== Transmembrane protein 106B (TMEM106B) in Equus caballus ==

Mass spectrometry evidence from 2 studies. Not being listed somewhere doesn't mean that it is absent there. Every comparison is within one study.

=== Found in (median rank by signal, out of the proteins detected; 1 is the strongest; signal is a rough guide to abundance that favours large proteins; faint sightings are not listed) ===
  superficial digital flexor tendon [no. 2000 of 4600 (1 study)]
  myofibroblasts [no. 2000 of 3200 (1 study)]
  common digital extensor tendon [no. 2300 of 3800 (1 study)]
  deep digital flexor tendon [no. 2300 of 3900 (1 study)]